RABEP2, Rab GTPase-binding effector protein 2 in Sus scrofa

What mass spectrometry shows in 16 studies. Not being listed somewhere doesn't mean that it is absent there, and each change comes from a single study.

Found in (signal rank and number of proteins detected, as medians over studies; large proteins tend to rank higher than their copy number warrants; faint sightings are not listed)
• endometrium; rank 620 of 5100 (1 study)
• breast; rank 650 of 2200 (1 study)
• anterior pituitary cells; rank 1900 of 6400 (1 study)
• pancreas; rank 2000 of 6500 (2 studies, 1900 to 2000)
• lung; rank 1800 of 4600 (1 study)
• ileum; rank 1600 of 3300 (1 study)
• cecum; rank 1800 of 3500 (1 study)
• pancreatic ductal organoids; rank 2800 of 8300 (1 study)
• granulosa cells; rank 2000 of 4300 (1 study)
• caudate nucleus; rank 2300 of 5100 (1 study)
• peripheral blood mononuclear cells; rank 1800 of 2800 (1 study)
• jejunum; rank 2200 of 3500 (1 study)
• liver; rank 2800 of 5600 (1 study)
• distal colon; rank 2100 of 3200 (1 study)
• pituitary gland; rank 3100 of 6400 (1 study)
• left ventricle; rank 2900 of 5000 (1 study)
• left atrium; rank 3100 of 5200 (1 study)
• right atrium; rank 3100 of 5200 (1 study)
• right ventricle; rank 3300 of 5000 (1 study)
• longissimus dorsi muscle; rank 3300 of 5100 (1 study)
• lung; rank 3700 of 6100 (1 study)

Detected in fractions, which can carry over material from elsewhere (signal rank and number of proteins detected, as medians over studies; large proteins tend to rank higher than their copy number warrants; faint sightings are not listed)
• breast, decellularized extracellular matrix; rank 150 of 1300 (1 study)